== Uncharacterized protein (5579514) in Aedes aegypti ==

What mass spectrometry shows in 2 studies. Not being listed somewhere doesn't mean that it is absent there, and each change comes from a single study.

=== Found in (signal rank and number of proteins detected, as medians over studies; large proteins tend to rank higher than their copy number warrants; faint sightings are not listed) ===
testis (Aedes aegypti with Wolbachia pipientis); no. 470 of 2400 (1 study)
Aag-2 cells; no. 720 of 1400 (1 study)

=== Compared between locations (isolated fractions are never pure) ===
early embryo vs testis, in Aedes aegypti: quantified only in testis (n=3)